Macaca fascicularis ANKFY1 (Ankyrin repeat and FYVE domain containing 1)

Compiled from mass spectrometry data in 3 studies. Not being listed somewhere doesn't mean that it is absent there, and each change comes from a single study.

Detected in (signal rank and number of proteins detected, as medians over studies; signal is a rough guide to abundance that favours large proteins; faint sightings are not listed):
- spinal cord; no. 1200 of 5200 (1 study)
- cerebral cortex; no. 1400 of 5300 (1 study)
- liver; no. 1800 of 4300 (1 study)

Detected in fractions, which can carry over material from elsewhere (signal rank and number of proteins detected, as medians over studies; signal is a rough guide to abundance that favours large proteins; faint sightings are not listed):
- cerebral cortex, synaptosomes; no. 2400 of 7900 (1 study)